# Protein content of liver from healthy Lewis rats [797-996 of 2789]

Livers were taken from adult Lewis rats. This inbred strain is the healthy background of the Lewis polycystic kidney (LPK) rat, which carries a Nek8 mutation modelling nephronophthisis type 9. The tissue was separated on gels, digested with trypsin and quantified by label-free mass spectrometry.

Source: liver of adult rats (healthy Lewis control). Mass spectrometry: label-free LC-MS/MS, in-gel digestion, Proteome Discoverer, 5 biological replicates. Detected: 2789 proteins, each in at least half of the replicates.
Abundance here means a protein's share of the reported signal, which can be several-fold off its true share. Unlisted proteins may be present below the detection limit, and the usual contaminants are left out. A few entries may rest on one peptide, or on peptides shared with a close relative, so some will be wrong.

rank	gene_or_accession	protein_name	abundance (%)	seen_in
797	EDL82733.1		0.013	4/5
798	Acaca	Acetyl-CoA carboxylase 1	0.013	5/5
799	NP_001102492.1	Indolethylamine N-methyltransferase	0.013	5/5
800	Rad23b	UV excision repair protein RAD23 homolog B	0.013	5/5
801	NP_001123977.1	NADH dehydrogenase [ubiquinone] 1 alpha subcomplex subunit 6	0.013	5/5
802	XP_008774449.2	arf-GAP with SH3 domain, ANK repeat and PH domain-containing protein 2 isoform X2, partial	0.013	5/5
803	Dhcr7	7-dehydrocholesterol reductase	0.013	5/5
804	XP_017454497.1	LOW QUALITY PROTEIN: isoleucine--tRNA ligase, mitochondrial isoform X1	0.013	5/5
805	EDL94133.1	Ca2+-dependent secretion activator, isoform CRA_a	0.013	5/5
806	Ssr4	Translocon-associated protein subunit delta	0.013	5/5
807	Sts	Steryl-sulfatase	0.013	5/5
808	Abcd3	ATP-binding cassette sub-family D member 3	0.013	5/5
809	Lef1	Lymphoid enhancer-binding factor 1	0.013	5/5
810	Cyp2c6	Cytochrome P450 2C6	0.013	4/5
811	EDL91132.1	dynactin 1, isoform CRA_a	0.013	5/5
812	AGV38985.1	Proteasome subunit beta type-9	0.013	5/5
813	AAA88508.1	Alpha-2u globulin	0.012	5/5
814	NP_001032432.1	methyltransferase-like protein 7A	0.012	5/5
815	Eif2s3	Eukaryotic translation initiation factor 2 subunit 3, X-linked	0.012	5/5
816	NP_001014026.1	Aminomethyltransferase, mitochondrial	0.012	5/5
817	Atox1	Copper transport protein ATOX1	0.012	5/5
818	Gps1	COP9 signalosome complex subunit 1	0.012	5/5
819	P20759	Ig gamma-1 chain C region	0.012	5/5
820	XP_017460462.1	60S ribosomal protein L23a-like	0.012	5/5
821	Dhfr	Dihydrofolate reductase	0.012	5/5
822	Hpd	4-hydroxyphenylpyruvate dioxygenase	0.012	5/5
823	NP_001014084.1	uncharacterized protein LOC313163	0.012	5/5
824	XP_008766573.1	protein TANC2 isoform X1	0.012	5/5
825	Ddx21	Nucleolar RNA helicase 2	0.012	5/5
826	Rps21	Small ribosomal subunit protein eS21	0.012	5/5
827	NP_001162135.1	eIF-2-alpha kinase activator GCN1	0.012	5/5
828	Lss	Lanosterol synthase	0.012	5/5
829	AAB39509.1	Kallistatin	0.012	5/5
830	XP_006235383.2	acetyl-coenzyme A synthetase, cytoplasmic isoform X1	0.012	5/5
831	XP_006251222.1	alpha-adducin isoform X3	0.012	5/5
832	Serpinb1a	Leukocyte elastase inhibitor A	0.012	5/5
833	Rpl3	Large ribosomal subunit protein uL3	0.012	5/5
834	M6pr	Cation-dependent mannose-6-phosphate receptor	0.012	5/5
835	Tubb5	Tubulin beta-5 chain	0.012	5/5
836	XP_001054007.2	complement component C7 isoform X2	0.012	5/5
837	NP_001008325.1	eukaryotic translation initiation factor 4B	0.012	5/5
838	NP_001102099.1	gamma-glutamylcyclotransferase	0.012	5/5
839	NP_001103449.1	ras-related protein Rab-1B	0.012	5/5
840	Sacm1l	Phosphatidylinositol-3-phosphatase SAC1	0.012	5/5
841	Psmc2	26S proteasome regulatory subunit 7	0.012	5/5
842	XP_006224272.1	cingulin	0.012	5/5
843	EDL75567.1	proteasome (prosome, macropain) 26S subunit, non-ATPase, 1, isoform CRA_a	0.012	5/5
844	NP_001129191.1	WD repeat-containing protein 72	0.012	4/5
845	XP_017444509.1	peptidyl-prolyl cis-trans isomerase FKBP2 isoform X1	0.012	5/5
846	Fh	Fumarate hydratase, mitochondrial	0.012	5/5
847	XP_006235750.1	probable aminopeptidase NPEPL1 isoform X1	0.011	5/5
848	NP_001178534.1	28S ribosomal protein S36, mitochondrial	0.011	5/5
849	EDM17995.1	tripeptidyl peptidase I, isoform CRA_a	0.011	5/5
850	Ppef1	Serine/threonine-protein phosphatase with EF-hands 1	0.011	4/5
851	Auh	Methylglutaconyl-CoA hydratase, mitochondrial	0.011	5/5
852	EDM12683.1	similar to RIKEN cDNA 5730596K20 (predicted)	0.011	5/5
853	Dao	D-amino-acid oxidase	0.011	5/5
854	Phyh	Phytanoyl-CoA dioxygenase, peroxisomal	0.011	5/5
855	XP_001079130.2	complement C5 isoform X3	0.011	5/5
856	Pa2g4	Proliferation-associated protein 2G4	0.011	5/5
857	NP_001120927.1	GDP-L-fucose synthase isoform a	0.011	5/5
858	ABG11823.1	NADH dehydrogenase subunit 5 (mitochondrion)	0.011	5/5
859	EDL81504.1	ectonucleoside triphosphate diphosphohydrolase 5, isoform CRA_a	0.011	5/5
860	Fmo5	Flavin-containing monooxygenase 5	0.011	5/5
861	Itgb1	Integrin beta-1	0.011	5/5
862	NP_001078954.1	Selenoprotein O	0.011	5/5
863	Kpnb1	Importin subunit beta-1	0.011	5/5
864	XP_017455210.1	citrate lyase subunit beta-like protein, mitochondrial isoform X1	0.011	5/5
865	AAR83748.1	S15 ribosomal protein, partial	0.011	5/5
866	NP_073158.2	Solute carrier organic anion transporter family member 2A1	0.011	5/5
867	Nefm	Neurofilament medium polypeptide	0.011	5/5
868	XP_006233086.1	hydroxyacid oxidase 2 isoform X2	0.011	5/5
869	Ptms	Parathymosin	0.011	5/5
870	NP_036628.2	fructose-bisphosphate aldolase B	0.011	5/5
871	Kyat1	Kynurenine--oxoglutarate transaminase 1	0.011	5/5
872	C4	Complement C4	0.011	5/5
873	XP_001070619.3	butyrophilin-like protein 9 isoform X2	0.011	5/5
874	AAP92533.1		0.011	5/5
875	NP_062082.1	Uroporphyrinogen decarboxylase	0.011	5/5
876	NP_001008525.1	NADH dehydrogenase [ubiquinone] iron-sulfur protein 7, mitochondrial	0.011	5/5
877	Acp1	Low molecular weight phosphotyrosine protein phosphatase	0.011	5/5
878	EDM02640.1	calmodulin 2, isoform CRA_b	0.011	5/5
879	Cyb5b	Cytochrome b5 type B	0.011	5/5
880	XP_002726116.1	60S ribosomal protein L8	0.011	5/5
881	Tsga10	Testis-specific gene 10 protein	0.011	4/5
882	XP_008760552.1	minor histocompatibility antigen H13 isoform X3	0.011	5/5
883	Ldhb	L-lactate dehydrogenase B chain	0.011	5/5
884	Naxe	NAD(P)H-hydrate epimerase	0.011	5/5
885	Nucb2	Nucleobindin-2	0.011	5/5
886	NP_001099403.1	Actin-related protein 2/3 complex subunit 3	0.011	5/5
887	Actn1	Alpha-actinin-1	0.011	5/5
888	XP_017450492.1	poly(rC)-binding protein 2 isoform X1	0.011	5/5
889	NP_001008283.1	galactokinase	0.011	5/5
890	Rap1a	Ras-related protein Rap-1A	0.011	4/5
891	NP_001129250.2	Proline dehydrogenase 1, mitochondrial	0.01	5/5
892	Ctsb	Cathepsin B	0.01	5/5
893	NP_001157868.1	20-alpha-hydroxysteroid dehydrogenase-like	0.01	4/5
894	XP_006239233.1	F-actin-capping protein subunit beta isoform X1	0.01	5/5
895	NP_001102538.1	probable carboxypeptidase PM20D1 precursor	0.01	5/5
896	Pnpo	Pyridoxine-5'-phosphate oxidase	0.01	5/5
897	XP_006227001.1	collagen alpha-3(VI) chain isoform X10	0.01	5/5
898	NP_059055.2	ras-related protein rab-10	0.01	5/5
899	Cox7a2	Cytochrome c oxidase subunit 7A2, mitochondrial	0.01	5/5
900	Nudc	Nuclear migration protein nudC	0.01	5/5
901	XP_006228350.1	60S ribosomal protein L28 isoform X1	0.01	5/5
902	Dad1	Dolichyl-diphosphooligosaccharide--protein glycosyltransferase subunit DAD1	0.01	5/5
903	Cnp	2',3'-cyclic-nucleotide 3'-phosphodiesterase	0.01	5/5
904	Tpt1	Translationally-controlled tumor protein	0.01	5/5
905	Cyp4f4	Cytochrome P450 4F4	0.01	5/5
906	EDL90312.1	cytochrome P450, family 4, subfamily a, polypeptide 14	0.01	4/5
907	EDL94409.1	X-prolyl aminopeptidase (Aminopeptidase P) 1, soluble, isoform CRA_a	0.0099	5/5
908	Pepd	Xaa-Pro dipeptidase	0.0099	5/5
909	NP_001178523.1	Microsomal glutathione S-transferase 3	0.0099	5/5
910	Mpc2	Mitochondrial pyruvate carrier 2	0.0099	5/5
911	AAI58862.1	branched chain keto acid dehydrogenase E1, beta polypeptide	0.0099	5/5
912	NP_001100219.1	probable ergosterol biosynthetic protein 28	0.0098	5/5
913	Pcyt2	Ethanolamine-phosphate cytidylyltransferase	0.0098	5/5
914	Anxa5	Annexin A5	0.0098	5/5
915	Slc12a5	Solute carrier family 12 member 5	0.0098	5/5
916	Fabp5	Fatty acid-binding protein 5	0.0097	5/5
917	NP_001020910.1	60S ribosomal protein L11	0.0097	4/5
918	NP_001100274.1	Transmembrane protein 205	0.0097	5/5
919	Nln	Neurolysin, mitochondrial	0.0097	5/5
920	Ces2c	Acylcarnitine hydrolase	0.0096	5/5
921	AAH87686.1	Acidic (leucine-rich) nuclear phosphoprotein 32 family, member A	0.0096	5/5
922	Uqcrh	Cytochrome b-c1 complex subunit 6, mitochondrial	0.0096	5/5
923	Bbox1	Gamma-butyrobetaine dioxygenase	0.0096	5/5
924	EDM14499.1	rCG46767, isoform CRA_c	0.0096	5/5
925	NP_001028869.1	aldo-keto reductase family 1, member C1	0.0096	5/5
926	Lypla1	Acyl-protein thioesterase 1	0.0095	5/5
927	Stoml2	Stomatin-like protein 2, mitochondrial	0.0095	5/5
928	NP_001032415.1	NADH dehydrogenase [ubiquinone] 1 beta subcomplex subunit 4	0.0095	5/5
929	XP_006235316.1	NSFL1 cofactor p47 isoform X1	0.0095	5/5
930	Gclc	Glutamate--cysteine ligase catalytic subunit	0.0094	5/5
931	Psma5	Proteasome subunit alpha type-5	0.0094	5/5
932	Cpox	Oxygen-dependent coproporphyrinogen-III oxidase, mitochondrial	0.0094	5/5
933	NP_001026815.1	Lysophosphatidic acid phosphatase type 6	0.0094	5/5
934	NP_001163936.1	ubiquinol-cytochrome c reductase complex 7.2kDa protein	0.0094	5/5
935	Rpl13a	Large ribosomal subunit protein uL13	0.0094	5/5
936	Ugt2b17	UDP-glucuronosyltransferase 2B17	0.0094	5/5
937	NP_001009290.1	NADH dehydrogenase [ubiquinone] 1 subunit C2	0.0093	5/5
938	NP_001128641.1	transmembrane protein 14C	0.0092	5/5
939	Rpl35	Large ribosomal subunit protein uL29	0.0091	5/5
940	Ugt2b	UDP-glucuronosyltransferase 2B2	0.0091	5/5
941	XP_006248643.1	eukaryotic translation initiation factor 4 gamma 1 isoform X1	0.0091	5/5
942	XP_008763372.1	LOW QUALITY PROTEIN: UDP-glucuronosyltransferase 2B2-like	0.009	5/5
943	NP_001100747.1	leucine-rich repeat LGI family member 3 precursor	0.009	5/5
944	XP_001059344.1	isochorismatase domain-containing protein 2A	0.009	5/5
945	NP_001178710.1	Probable imidazolonepropionase	0.009	5/5
946	Hsdl2	Hydroxysteroid dehydrogenase-like protein 2	0.009	5/5
947	NP_001123975.1	adenylosuccinate lyase	0.009	5/5
948	Hsd17b6	17-beta-hydroxysteroid dehydrogenase type 6	0.009	5/5
949	Snx3	Sorting nexin-3	0.0089	5/5
950	EDL83156.1	rCG54731, partial	0.0089	4/5
951	Fam162a	Protein FAM162A	0.0089	5/5
952	NP_001108496.1	vesicular integral-membrane protein VIP36 precursor	0.0089	5/5
953	NP_001098100.1	Selenide, water dikinase 1	0.0089	5/5
954	NP_001037707.1	Pyruvate dehydrogenase protein X component, mitochondrial	0.0088	5/5
955	XP_006253635.1	core histone macro-H2A.1 isoform X1	0.0088	5/5
956	EDM04273.1	heterogeneous nuclear ribonucleoprotein H1, isoform CRA_b	0.0088	5/5
957	NP_001020442.1	splicing factor, proline- and glutamine-rich	0.0088	5/5
958	Ndufa5	NADH dehydrogenase [ubiquinone] 1 alpha subcomplex subunit 5	0.0088	5/5
959	NP_536320.1	puromycin-sensitive aminopeptidase precursor	0.0088	5/5
960	Tomm70	Mitochondrial import receptor subunit TOM70	0.0087	5/5
961	Tpm4	Tropomyosin alpha-4 chain	0.0087	5/5
962	St13	Hsc70-interacting protein	0.0087	5/5
963	NP_001100242.2	NADH dehydrogenase [ubiquinone] 1 alpha subcomplex subunit 7	0.0087	5/5
964	Tbca	Tubulin-specific chaperone A	0.0087	5/5
965	Myo1d	Unconventional myosin-Id	0.0087	5/5
966	XP_006231375.1	insulin-degrading enzyme isoform X1	0.0086	5/5
967	EDM17722.1	rCG40707, isoform CRA_b	0.0086	5/5
968	Anxa1	Annexin A1	0.0086	5/5
969	Ndufa11	NADH dehydrogenase [ubiquinone] 1 alpha subcomplex subunit 11	0.0086	5/5
970	XP_008764374.1	glucose-6-phosphate exchanger SLC37A4 isoform X1	0.0086	5/5
971	EDL88878.1	synuclein, gamma, isoform CRA_c	0.0086	5/5
972	NP_001257911.1	serine protease inhibitor A3M precursor	0.0086	5/5
973	XP_006241582.1	protein LYRIC isoform X1	0.0086	5/5
974	XP_001073346.3	mitochondrial import inner membrane translocase subunit TIM50	0.0085	5/5
975	Rps17	Small ribosomal subunit protein eS17	0.0085	5/5
976	EDL94718.1	transgelin 2, isoform CRA_b	0.0085	5/5
977	Ceacam1	Cell adhesion molecule CEACAM1	0.0085	4/5
978	NP_001095888.1	kininogen-1 isoform 2 precursor	0.0085	5/5
979	Lta4h	Leukotriene A-4 hydrolase	0.0085	5/5
980	C1qbp	Complement component 1 Q subcomponent-binding protein, mitochondrial	0.0083	5/5
981	Get3	ATPase Get3	0.0083	5/5
982	NP_001258259.1	thioredoxin domain-containing protein 5 precursor	0.0083	5/5
983	XP_017457897.1	phospholipid-transporting ATPase IG isoform X5	0.0083	5/5
984	CAL25698.1	immunoglobulin heavy chain variable region, partial	0.0083	4/5
985	XP_006230751.2	pyruvate carboxylase, mitochondrial isoform X1	0.0082	5/5
986	EDL85117.1	phosphoenolpyruvate carboxykinase 1, isoform CRA_a	0.0082	4/5
987	Psap	Prosaposin	0.0082	5/5
988	NP_001007622.1	Dehydrogenase/reductase SDR family member 1	0.0082	5/5
989	Paics	Bifunctional phosphoribosylaminoimidazole carboxylase/phosphoribosylaminoimidazole succinocarboxamide synthetase	0.0082	5/5
990	AAH86989.1	mannosidase, alpha, class 2C, member 1	0.0082	5/5
991	XP_006230308.1	nicotinate-nucleotide pyrophosphorylase [carboxylating] isoform X1	0.0082	5/5
992	XP_017454617.1	actin-related protein 2 isoform X1	0.0082	5/5
993	EDL96843.1	rCG60872, isoform CRA_b	0.0082	5/5
994	Slco1a4	Solute carrier organic anion transporter family member 1A4	0.0082	5/5
995	Ndufs4	NADH dehydrogenase [ubiquinone] iron-sulfur protein 4, mitochondrial	0.0082	5/5
996	Nme1	Nucleoside diphosphate kinase A	0.0081	5/5